**Proteins captured by IQGAP3 promoter region 1 DNA from human glioblastoma stem cell nuclear extracts (1 to 330 of 660)**

Glioblastoma stem cells, which sustain tumour growth and resist radiotherapy, were grown in suspension culture, and their nuclear extracts were incubated with a biotinylated DNA fragment from the promoter of IQGAP3. IQGAP3 is a scaffold protein that stiff matrix induces in these cells and that stabilizes the stem-cell transcription factor SOX2. Proteins bound to the DNA were captured on anti-biotin beads and compared with a control pull-down to find candidate regulators of the IQGAP3 promoter.

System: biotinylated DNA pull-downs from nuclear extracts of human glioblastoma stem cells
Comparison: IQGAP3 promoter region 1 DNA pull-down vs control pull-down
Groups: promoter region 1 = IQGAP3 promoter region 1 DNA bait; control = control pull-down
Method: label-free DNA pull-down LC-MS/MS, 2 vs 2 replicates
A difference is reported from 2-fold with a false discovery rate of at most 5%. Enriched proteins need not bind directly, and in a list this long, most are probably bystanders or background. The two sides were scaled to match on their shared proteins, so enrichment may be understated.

Of 3098 proteins tested, 660 were enriched.

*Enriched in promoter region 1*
gene	protein id	name	fold	same direction in
TLK1	Q9UKI8	Serine/threonine-protein kinase tousled-like 1	67x	2/2
SRCAP	Q6ZRS2	Helicase SRCAP	53x	2/2
KCTD14	Q9BQ13	BTB/POZ domain-containing protein KCTD14	53x	2/2
SMARCAL1	Q9NZC9	SWI/SNF-related matrix-associated actin-dependent regulator of chromatin subfamily A-like protein 1	44x	2/2
TOP3A	Q13472	DNA topoisomerase 3-alpha	43x	2/2
FLNA	P21333	Filamin-A	36x	2/2
MPG	P29372	DNA-3-methyladenine glycosylase	34x	2/2
ITPRID2	P28290	Protein ITPRID2	32x	2/2
SPTBN2	O15020	Spectrin beta chain, non-erythrocytic 2	31x	2/2
DDB2	Q92466	DNA damage-binding protein 2	29x	2/2
RECQL	P46063	ATP-dependent DNA helicase Q1	27x	2/2
HMCES	Q96FZ2	Abasic site processing protein HMCES	27x	2/2
HDLBP	Q00341	Vigilin	27x	2/2
PURB	Q96QR8	Transcriptional regulator protein Pur-beta	26x	2/2
FLNB	O75369	Filamin-B	25x	2/2
NCAPG	Q9BPX3	Condensin complex subunit 3	25x	2/2
CDK4	P11802	Cyclin-dependent kinase 4	24x	2/2
PARP14	Q460N5	Protein mono-ADP-ribosyltransferase PARP14	24x	2/2
MSH6	P52701	DNA mismatch repair protein Msh6	24x	2/2
NAB1	Q13506	NGFI-A-binding protein 1	23x	2/2
ACLY	P53396	ATP-citrate synthase	22x	2/2
MEIS1	O00470	Homeobox protein Meis1	22x	2/2
MSH2	P43246	DNA mismatch repair protein Msh2	21x	2/2
LRRFIP2	Q9Y608	Leucine-rich repeat flightless-interacting protein 2	21x	2/2
PURA	Q00577	Transcriptional activator protein Pur-alpha	19x	2/2
CIRBP	Q14011	Cold-inducible RNA-binding protein	19x	2/2
PBX1	P40424	Pre-B-cell leukemia transcription factor 1	19x	2/2
SOX9	P48436	Transcription factor SOX-9	17x	2/2
POLE2	P56282	DNA polymerase epsilon subunit 2	17x	2/2
SMAD4	Q13485	Mothers against decapentaplegic homolog 4	17x	2/2
SSBP1	Q04837	Single-stranded DNA-binding protein, mitochondrial	16x	2/2
DDB1	Q16531	DNA damage-binding protein 1	16x	2/2
SPTAN1	Q13813	Spectrin alpha chain, non-erythrocytic 1	16x	2/2
UTP25	Q68CQ4	U3 small nucleolar RNA-associated protein 25 homolog	16x	2/2
CUL4A	Q13619	Cullin-4A	16x	2/2
SPTBN1	Q01082	Spectrin beta chain, non-erythrocytic 1	16x	2/2
PCBP2	Q15366	Poly(rC)-binding protein 2	16x	2/2
SEPTIN11	Q9NVA2	Septin-11	15x	2/2
SEC23B	Q15437	Protein transport protein Sec23B	15x	2/2
ACOT9	Q9Y305	Acyl-coenzyme A thioesterase 9, mitochondrial	15x	2/2
RFX5	P48382	DNA-binding protein RFX5	15x	2/2
TP53BP1	Q12888	TP53-binding protein 1	15x	2/2
CKAP5	Q14008	Cytoskeleton-associated protein 5	15x	2/2
SEPTIN2	Q15019	Septin-2	15x	2/2
DBN1	Q16643	Drebrin	14x	2/2
CSRP2	Q16527	Cysteine and glycine-rich protein 2	14x	2/2
ANLN	Q9NQW6	Anillin	14x	2/2
GRAMD1A	Q96CP6	Protein Aster-A	14x	2/2
HSPA14	Q0VDF9	Heat shock 70 kDa protein 14	14x	2/2
PRDX1	Q06830	Peroxiredoxin-1	14x	2/2
ERLIN1	O75477	Erlin-1	13x	2/2
CORO1C	Q9ULV4	Coronin-1C	13x	2/2
EDC4	Q6P2E9	Enhancer of mRNA-decapping protein 4	12x	2/2
SMARCAD1	Q9H4L7	SWI/SNF-related matrix-associated actin-dependent regulator of chromatin subfamily A containing DEAD/H box 1	12x	2/2
NABP2	Q9BQ15	SOSS complex subunit B1	12x	2/2
SOAT1	P35610	Sterol O-acyltransferase 1	12x	2/2
GNAO1	P09471	Guanine nucleotide-binding protein G(o) subunit alpha	12x	2/2
GNA11	P29992	Guanine nucleotide-binding protein subunit alpha-11	11x	2/2
XPA	P23025	DNA repair protein complementing XP-A cells	11x	2/2
RMI1	Q9H9A7	RecQ-mediated genome instability protein 1	11x	2/2
ERLIN2	O94905	Erlin-2	11x	2/2
POLE	Q07864	DNA polymerase epsilon catalytic subunit A	11x	2/2
ARNT2	Q9HBZ2	Aryl hydrocarbon receptor nuclear translocator 2	11x	2/2
KIF4A	O95239	Chromosome-associated kinesin KIF4A	11x	2/2
SMCHD1	A6NHR9	Structural maintenance of chromosomes flexible hinge domain-containing protein 1	11x	2/2
LIN54	Q6MZP7	Protein lin-54 homolog	11x	2/2
RPA3	P35244	Replication protein A 14 kDa subunit	11x	2/2
VRK3	Q8IV63	Serine/threonine-protein kinase VRK3	11x	2/2
RBM4	Q9BWF3	RNA-binding protein 4	10x	2/2
TNC	P24821	Tenascin	10x	2/2
HSD17B4	P51659	Peroxisomal multifunctional enzyme type 2	10x	2/2
MAPK1	P28482	Mitogen-activated protein kinase 1	10x	2/2
FN3K	Q9H479	Fructosamine-3-kinase	9.8x	2/2
CNTNAP1	P78357	Contactin-associated protein 1	9.8x	2/2
POLR3F	Q9H1D9	DNA-directed RNA polymerase III subunit RPC6	9.7x	2/2
COPG2	Q9UBF2	Coatomer subunit gamma-2	9.6x	2/2
EIF5	P55010	Eukaryotic translation initiation factor 5	9.6x	2/2
HNRNPK	P61978	Heterogeneous nuclear ribonucleoprotein K	9.5x	2/2
GRSF1	Q12849	G-rich sequence factor 1	9.5x	2/2
PRPS1	P60891	Ribose-phosphate pyrophosphokinase 1	9.5x	2/2
GLIPR2	Q9H4G4	Golgi-associated plant pathogenesis-related protein 1	9.4x	2/2
CHMP4B	Q9H444	Charged multivesicular body protein 4b	9.3x	2/2
PRPF18	Q99633	Pre-mRNA-splicing factor 18	9.1x	2/2
NFS1	Q9Y697	Cysteine desulfurase	9.1x	2/2
PBX2	P40425	Pre-B-cell leukemia transcription factor 2	9x	2/2
SEPTIN9	Q9UHD8	Septin-9	9x	2/2
DENR	O43583	Density-regulated protein	8.9x	2/2
PAXX	Q9BUH6	Protein PAXX	8.9x	2/2
RFXANK	O14593	DNA-binding protein RFXANK	8.9x	2/2
COL4A1	P02462	Collagen alpha-1(IV) chain	8.8x	2/2
ITPR3	Q14573	Inositol 1,4,5-trisphosphate-gated calcium channel ITPR3	8.8x	2/2
WRN	Q14191	Bifunctional 3'-5' exonuclease/ATP-dependent helicase WRN	8.7x	2/2
TRMT6	Q9UJA5	tRNA (adenine(58)-N(1))-methyltransferase non-catalytic subunit TRM6	8.6x	2/2
RPA2	P15927	Replication protein A 32 kDa subunit	8.6x	2/2
ANAPC1	Q9H1A4	Anaphase-promoting complex subunit 1	8.6x	2/2
FERMT2	Q96AC1	Fermitin family homolog 2	8.6x	2/2
PNKP	Q96T60	Bifunctional polynucleotide phosphatase/kinase	8.4x	2/2
RPA1	P27694	Replication protein A 70 kDa DNA-binding subunit	8.4x	2/2
COX6C	P09669	Cytochrome c oxidase subunit 6C	8.4x	2/2
LIMA1	Q9UHB6	LIM domain and actin-binding protein 1	8.3x	2/2
TPR	P12270	Nucleoprotein TPR	8.3x	2/2
COL5A1	P20908	Collagen alpha-1(V) chain	8.3x	2/2
DYRK1A	Q13627	Dual specificity tyrosine-phosphorylation-regulated kinase 1A	8.3x	2/2
MFGE8	Q08431	Lactadherin	8.2x	2/2
FLII	Q13045	Protein flightless-1 homolog	8.2x	2/2
ARNT	P27540	Aryl hydrocarbon receptor nuclear translocator	8.1x	2/2
MSH3	P20585	DNA mismatch repair protein Msh3	8.1x	2/2
DNMT1	P26358	DNA (cytosine-5)-methyltransferase 1	8x	2/2
THY1	P04216	Thy-1 membrane glycoprotein	7.9x	2/2
E2F3	O00716	Transcription factor E2F3	7.9x	2/2
CGN	Q9P2M7	Cingulin	7.9x	2/2
MYO6	Q9UM54	Unconventional myosin-VI	7.9x	2/2
NOTCH3	Q9UM47	Neurogenic locus notch homolog protein 3	7.7x	2/2
SACM1L	Q9NTJ5	Phosphatidylinositol-3-phosphatase SAC1	7.6x	2/2
APEX1	P27695	DNA repair nuclease/redox regulator APEX1	7.6x	2/2
IMPDH2	P12268	Inosine-5'-monophosphate dehydrogenase 2	7.5x	2/2
CAND1	Q86VP6	Cullin-associated NEDD8-dissociated protein 1	7.5x	2/2
PLOD3	O60568	Multifunctional procollagen lysine hydroxylase and glycosyltransferase LH3	7.5x	2/2
HNRNPD	Q14103	Heterogeneous nuclear ribonucleoprotein D0	7.5x	2/2
OGT	O15294	UDP-N-acetylglucosamine--peptide N-acetylglucosaminyltransferase 110 kDa subunit	7.4x	2/2
NDUFS1	P28331	NADH-ubiquinone oxidoreductase 75 kDa subunit, mitochondrial	7.4x	2/2
DDX1	Q92499	ATP-dependent RNA helicase DDX1	7.3x	2/2
OGDH	Q02218	2-oxoglutarate dehydrogenase complex component E1	7.3x	2/2
INTS5	Q6P9B9	Integrator complex subunit 5	7.2x	2/2
DLST	P36957	Dihydrolipoyllysine-residue succinyltransferase component of 2-oxoglutarate dehydrogenase complex, mitochondrial	7.2x	2/2
GNAI3	P08754	Guanine nucleotide-binding protein G(i) subunit alpha-3	7.2x	2/2
DIP2C	Q9Y2E4	Disco-interacting protein 2 homolog C	7.2x	2/2
LMO7	Q8WWI1	LIM domain only protein 7	7.1x	2/2
PIAS2	O75928	E3 SUMO-protein ligase PIAS2	7x	2/2
ACTN4	O43707	Alpha-actinin-4	7x	2/2
GLE1	Q53GS7	mRNA export factor GLE1	7x	2/2
HDGF	P51858	Hepatoma-derived growth factor	7x	2/2
PKNOX1	P55347	Homeobox protein PKNOX1	6.9x	2/2
INTS3	Q68E01	Integrator complex subunit 3	6.9x	2/2
MCTS1	Q9ULC4	Malignant T-cell-amplified sequence 1	6.8x	2/2
NDUFS2	O75306	NADH dehydrogenase [ubiquinone] iron-sulfur protein 2, mitochondrial	6.8x	2/2
FLOT2	Q14254	Flotillin-2	6.8x	2/2
LANCL2	Q9NS86	LanC-like protein 2	6.7x	2/2
CDC27	P30260	Cell division cycle protein 27 homolog	6.7x	2/2
GTPBP1	O00178	GTP-binding protein 1	6.7x	2/2
MYO18A	Q92614	Unconventional myosin-XVIIIa	6.7x	2/2
SEPTIN7	Q16181	Septin-7	6.7x	2/2
CACYBP	Q9HB71	Calcyclin-binding protein	6.6x	2/2
USP22	Q9UPT9	Ubiquitin carboxyl-terminal hydrolase 22	6.5x	2/2
POLG2	Q9UHN1	DNA polymerase subunit gamma-2	6.5x	2/2
MYCN	P04198	N-myc proto-oncogene protein	6.5x	2/2
DOCK5	Q9H7D0	Dedicator of cytokinesis protein 5	6.4x	2/2
SMAD2	Q15796	Mothers against decapentaplegic homolog 2	6.4x	2/2
RTCB	Q9Y3I0	RNA-splicing ligase RtcB homolog	6.4x	2/2
CCNA2	P20248	Cyclin-A2	6.4x	2/2
SACS	Q9NZJ4	Sacsin	6.4x	2/2
NUP85	Q9BW27	Nuclear pore complex protein Nup85	6.4x	2/2
ECH1	Q13011	Delta(3,5)-Delta(2,4)-dienoyl-CoA isomerase, mitochondrial	6.3x	2/2
GNAI2	P04899	Guanine nucleotide-binding protein G(i) subunit alpha-2	6.3x	2/2
E2F7	Q96AV8	Transcription factor E2F7	6.3x	2/2
SERBP1	Q8NC51	SERPINE1 mRNA-binding protein 1	6.2x	2/2
ZMYM2	Q9UBW7	Zinc finger MYM-type protein 2	6.2x	2/2
GMPS	P49915	GMP synthase [glutamine-hydrolyzing]	6.2x	2/2
SLC4A4	Q9Y6R1	Electrogenic sodium bicarbonate cotransporter 1	6.1x	2/2
CRIP2	P52943	Cysteine-rich protein 2	6.1x	2/2
ZRANB3	Q5FWF4	DNA annealing helicase and endonuclease ZRANB3	6.1x	2/2
HMGB3	O15347	High mobility group protein B3	6.1x	2/2
YES1	P07947	Tyrosine-protein kinase Yes	6x	2/2
MCM6	Q14566	DNA replication licensing factor MCM6	6x	2/2
THYN1	Q9P016	Thymocyte nuclear protein 1	5.9x	2/2
MCCC1	Q96RQ3	Methylcrotonoyl-CoA carboxylase subunit alpha, mitochondrial	5.9x	2/2
HIP1	O00291	Huntingtin-interacting protein 1	5.8x	2/2
PPP2R2A	P63151	Serine/threonine-protein phosphatase 2A 55 kDa regulatory subunit B alpha isoform	5.8x	2/2
FLOT1	O75955	Flotillin-1	5.8x	2/2
DYNC1H1	Q14204	Cytoplasmic dynein 1 heavy chain 1	5.8x	2/2
STT3A	P46977	Dolichyl-diphosphooligosaccharide--protein glycosyltransferase subunit STT3A	5.8x	2/2
HNRNPLL	Q8WVV9	Heterogeneous nuclear ribonucleoprotein L-like	5.8x	2/2
LIG4	P49917	DNA ligase 4	5.7x	2/2
DDX6	P26196	Probable ATP-dependent RNA helicase DDX6	5.7x	2/2
EHD2	Q9NZN4	EH domain-containing protein 2	5.7x	2/2
MTFR1L	Q9H019	Mitochondrial fission regulator 1-like	5.7x	2/2
AFAP1L1	Q8TED9	Actin filament-associated protein 1-like 1	5.7x	2/2
TAF15	Q92804	TATA-binding protein-associated factor 2N	5.7x	2/2
GARS1	P41250	Glycine--tRNA ligase	5.7x	2/2
THAP12	O43422	52 kDa repressor of the inhibitor of the protein kinase	5.7x	2/2
GNB1	P62873	Guanine nucleotide-binding protein G(I)/G(S)/G(T) subunit beta-1	5.6x	2/2
MTG1	Q9BT17	Mitochondrial ribosome-associated GTPase 1	5.6x	2/2
MTARC1	Q5VT66	Mitochondrial amidoxime-reducing component 1	5.6x	2/2
MTHFD1	P11586	C-1-tetrahydrofolate synthase, cytoplasmic	5.5x	2/2
RCC2	Q9P258	Protein RCC2	5.5x	2/2
DR1	Q01658	Protein Dr1	5.5x	2/2
NUP98	P52948	Nuclear pore complex protein Nup98-Nup96	5.5x	2/2
TIA1	P31483	Cytotoxic granule associated RNA binding protein TIA1	5.5x	2/2
RTRAF	Q9Y224	RNA transcription, translation and transport factor protein	5.5x	2/2
POLR3H	Q9Y535	DNA-directed RNA polymerase III subunit RPC8	5.5x	2/2
SKI	P12755	Ski oncogene	5.4x	2/2
TMOD3	Q9NYL9	Tropomodulin-3	5.4x	2/2
NFYC	Q13952	Nuclear transcription factor Y subunit gamma	5.4x	2/2
DNAJC2	Q99543	DnaJ homolog subfamily C member 2	5.4x	2/2
ZNF521	Q96K83	Zinc finger protein 521	5.4x	2/2
TCEA1	P23193	Transcription elongation factor A protein 1	5.4x	2/2
GPX4	P36969	Phospholipid hydroperoxide glutathione peroxidase GPX4	5.4x	2/2
MCCC2	Q9HCC0	Methylcrotonoyl-CoA carboxylase beta chain, mitochondrial	5.3x	2/2
PEG10	Q86TG7	Retrotransposon-derived protein PEG10	5.3x	2/2
EIF2AK2	P19525	Interferon-induced, double-stranded RNA-activated protein kinase	5.3x	2/2
GNB2	P62879	Guanine nucleotide-binding protein G(I)/G(S)/G(T) subunit beta-2	5.3x	2/2
UGP2	Q16851	UTP--glucose-1-phosphate uridylyltransferase	5.2x	2/2
DNMBP	Q6XZF7	Dynamin-binding protein	5.2x	2/2
CPNE2	Q96FN4	Copine-2	5.2x	2/2
ALDH18A1	P54886	Delta-1-pyrroline-5-carboxylate synthase	5.2x	2/2
CTNND1	O60716	Catenin delta-1	5.2x	2/2
YBX1	P67809	Y-box-binding protein 1	5.2x	2/2
HMG20A	Q9NP66	High mobility group protein 20A	5.2x	2/2
CTBP2	P56545	C-terminal-binding protein 2	5.2x	2/2
NPM3	O75607	Nucleoplasmin-3	5.2x	2/2
DOCK1	Q14185	Dedicator of cytokinesis protein 1	5.2x	2/2
ANXA2	P07355	Annexin A2	5.1x	2/2
POLE3	Q9NRF9	DNA polymerase epsilon subunit 3	5.1x	2/2
NUP155	O75694	Nuclear pore complex protein Nup155	5.1x	2/2
CCNB1	P14635	G2/mitotic-specific cyclin-B1	5.1x	2/2
NPAS3	Q8IXF0	Neuronal PAS domain-containing protein 3	5x	2/2
SARS2	Q9NP81	Serine--tRNA ligase, mitochondrial	5x	2/2
XRCC4	Q13426	DNA repair protein XRCC4	5x	2/2
GNAS	Q5JWF2	Guanine nucleotide-binding protein G(s) subunit alpha isoforms XLas	5x	2/2
MTHFD1L	Q6UB35	Monofunctional C1-tetrahydrofolate synthase, mitochondrial	5x	2/2
TTF2	Q9UNY4	Transcription termination factor 2	5x	2/2
EIF5A	P63241	Eukaryotic translation initiation factor 5A-1	4.9x	2/2
SMPD4	Q9NXE4	Sphingomyelin phosphodiesterase 4	4.9x	2/2
MYH14	Q7Z406	Myosin-14	4.9x	2/2
MMGT1	Q8N4V1	ER membrane protein complex subunit 5	4.9x	2/2
DTX3	Q8N9I9	Probable E3 ubiquitin-protein ligase DTX3	4.9x	2/2
TARDBP	Q13148	TAR DNA-binding protein 43	4.9x	2/2
BCKDK	O14874	Branched-chain alpha-ketoacid dehydrogenase kinase	4.9x	2/2
DAB2IP	Q5VWQ8	Disabled homolog 2-interacting protein	4.9x	2/2
FASN	P49327	Fatty acid synthase	4.9x	2/2
NFRKB	Q6P4R8	Nuclear factor related to kappa-B-binding protein	4.8x	2/2
DAAM1	Q9Y4D1	Disheveled-associated activator of morphogenesis 1	4.8x	2/2
CAPN5	O15484	Calpain-5	4.8x	2/2
LMNA	P02545	Prelamin-A/C	4.8x	2/2
POLB	P06746	DNA polymerase beta	4.8x	2/2
POU2F1	P14859	POU domain, class 2, transcription factor 1	4.7x	2/2
PTPRZ1	P23471	Receptor-type tyrosine-protein phosphatase zeta	4.7x	2/2
INTS8	Q75QN2	Integrator complex subunit 8	4.7x	2/2
C3orf38	Q5JPI3	Uncharacterized protein C3orf38	4.7x	2/2
PLEC	Q15149	Plectin	4.7x	2/2
POLG	P54098	DNA polymerase subunit gamma-1	4.7x	2/2
TPM1	P09493	Tropomyosin alpha-1 chain	4.6x	2/2
CHD1L	Q86WJ1	Chromodomain-helicase-DNA-binding protein 1-like	4.6x	2/2
ATAD2B	Q9ULI0	ATPase family AAA domain-containing protein 2B	4.6x	2/2
GAP43	P17677	Neuromodulin	4.6x	2/2
PRORP	O15091	Mitochondrial ribonuclease P catalytic subunit	4.6x	2/2
GNB4	Q9HAV0	Guanine nucleotide-binding protein subunit beta-4	4.6x	2/2
LMNB2	Q03252	Lamin-B2	4.5x	2/2

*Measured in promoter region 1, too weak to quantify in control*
gene	protein id	description	replicates detected
DLAT	P10515	Dihydrolipoyllysine-residue acetyltransferase component of pyruvate dehydrogenase complex, mitochondrial	2/2
CNBP	P62633	CCHC-type zinc finger nucleic acid binding protein	2/2
CASKIN2	Q8WXE0	Caskin-2	2/2
RBM3	P98179	RNA-binding protein 3	2/2
TLK2	Q86UE8	Serine/threonine-protein kinase tousled-like 2	2/2
GABPB1	Q06547	GA-binding protein subunit beta-1	2/2
GABPA	Q06546	GA-binding protein alpha chain	2/2
NMD3	Q96D46	60S ribosomal export protein NMD3	2/2
NT5E	P21589	5'-nucleotidase	2/2
IMPDH1	P20839	Inosine-5'-monophosphate dehydrogenase 1	2/2
RBPMS	Q93062	RNA-binding protein with multiple splicing	2/2
MYO5B	Q9ULV0	Unconventional myosin-Vb	2/2
MRE11	P49959	Double-strand break repair protein MRE11	2/2
ZBED1	O96006	E3 SUMO-protein ligase ZBED1	2/2
NDUFAF7	Q7L592	Protein arginine methyltransferase NDUFAF7, mitochondrial	2/2
PDHX	O00330	Pyruvate dehydrogenase protein X component, mitochondrial	2/2
RAB29	O14966	Ras-related protein Rab-7L1	2/2
TWF2	Q6IBS0	Twinfilin-2	2/2
TRIM9	Q9C026	E3 ubiquitin-protein ligase TRIM9	2/2
ZNF143	P52747	Zinc finger protein 143	2/2
IRF2BPL	Q9H1B7	Probable E3 ubiquitin-protein ligase IRF2BPL	2/2
RSPRY1	Q96DX4	RING finger and SPRY domain-containing protein 1	2/2
PALM2AKAP2	Q9Y2D5	PALM2-AKAP2 fusion protein	2/2
KGD4	P82909	Alpha-ketoglutarate dehydrogenase component 4	2/2
ACTN1	P12814	Alpha-actinin-1	2/2
EFR3B	Q9Y2G0	Protein EFR3 homolog B	2/2
EFHD1	Q9BUP0	EF-hand domain-containing protein D1	2/2
LIMCH1	Q9UPQ0	LIM and calponin homology domains-containing protein 1	2/2
PTK2	Q05397	Focal adhesion kinase 1	2/2
RMI2	Q96E14	RecQ-mediated genome instability protein 2	2/2
GAS7	O60861	Growth arrest-specific protein 7	2/2
LGALS3BP	Q08380	Galectin-3-binding protein	2/2
KDM2A	Q9Y2K7	Lysine-specific demethylase 2A	2/2
PCBP3	P57721	Poly(rC)-binding protein 3	2/2
GIT1	Q9Y2X7	ARF GTPase-activating protein GIT1	2/2
AMPD2	Q01433	AMP deaminase 2	2/2
COPS4	Q9BT78	COP9 signalosome complex subunit 4	2/2
NELFB	Q8WX92	Negative elongation factor B	2/2
VPS39	Q96JC1	Vam6/Vps39-like protein	2/2
PRDM2	Q13029	PR domain zinc finger protein 2	2/2
SEPHS1	P49903	Selenide, water dikinase 1	2/2
NCAM1	P13591	Neural cell adhesion molecule 1	2/2
LYN	P07948	Tyrosine-protein kinase Lyn	2/2
POT1	Q9NUX5	Protection of telomeres protein 1	2/2
PTPN11	Q06124	Tyrosine-protein phosphatase non-receptor type 11	2/2
E2F4	Q16254	Transcription factor E2F4	2/2
LRCH3	Q96II8	DISP complex protein LRCH3	2/2
RNASEH1	O60930	Ribonuclease H1	2/2
UBTD1	Q9HAC8	Ubiquitin domain-containing protein 1	2/2
KMT2B	Q9UMN6	Histone-lysine N-methyltransferase 2B	2/2
MAP4K5	Q9Y4K4	Mitogen-activated protein kinase kinase kinase kinase 5	2/2
DOCK11	Q5JSL3	Dedicator of cytokinesis protein 11	2/2
GNAZ	P19086	Guanine nucleotide-binding protein G(z) subunit alpha	2/2
RFTN1	Q14699	Raftlin	2/2
CDC23	Q9UJX2	Cell division cycle protein 23 homolog	2/2
TRIM24	O15164	Transcription intermediary factor 1-alpha	2/2
LGALS3	P17931	Galectin-3	2/2
SMTN	P53814	Smoothelin	2/2
FSD1	Q9BTV5	Fibronectin type III and SPRY domain-containing protein 1	2/2
PGK1	P00558	Phosphoglycerate kinase 1	2/2
MAML2	Q8IZL2	Mastermind-like protein 2	2/2
UNG	P13051	Uracil-DNA glycosylase	2/2
DOCK6	Q96HP0	Dedicator of cytokinesis protein 6	2/2
BRAP	Q7Z569	BRCA1-associated protein	2/2
CDKN2A	P42771	Cyclin-dependent kinase inhibitor 2A	2/2
CORO1B	Q9BR76	Coronin-1B	2/2
KDM3A	Q9Y4C1	Lysine-specific demethylase 3A	2/2
GSN	P06396	Gelsolin	2/2
TUBGCP2	Q9BSJ2	Gamma-tubulin complex component 2	2/2
SEPTIN10	Q9P0V9	Septin-10	2/2
ELF2	Q15723	ETS-related transcription factor Elf-2	2/2
STAT1	P42224	Signal transducer and activator of transcription 1-alpha/beta	2/2
SLC25A32	Q9H2D1	Solute carrier family 25 member 32	2/2
SPOP	O43791	Speckle-type POZ protein	2/2
TMX3	Q96JJ7	Protein disulfide-isomerase TMX3	2/2
PBX3	P40426	Pre-B-cell leukemia transcription factor 3	2/2
ZHX1	Q9UKY1	Zinc fingers and homeoboxes protein 1	2/2
GNPAT	O15228	Dihydroxyacetone phosphate acyltransferase	2/2
ANKLE2	Q86XL3	Ankyrin repeat and LEM domain-containing protein 2	2/2
PNPT1	Q8TCS8	Polyribonucleotide nucleotidyltransferase 1, mitochondrial	2/2
PIN1	Q13526	Peptidyl-prolyl cis-trans isomerase NIMA-interacting 1	2/2
RFX4	Q33E94	Transcription factor RFX4	2/2

Many of the enriched proteins are DNA repair and DNA-end binding factors, including MSH2, MSH6, DDB2, HMCES, MPG, TOP3A, SMARCAL1 and RECQL. These tend to bind any exposed DNA fragment, so they are not necessarily specific to this promoter. Sequence-specific transcription factors such as MEIS1, PBX1, SOX9 and the GABPA–GABPB1 pair are also enriched, while filamins and spectrin probably reflect nonspecific carry-over.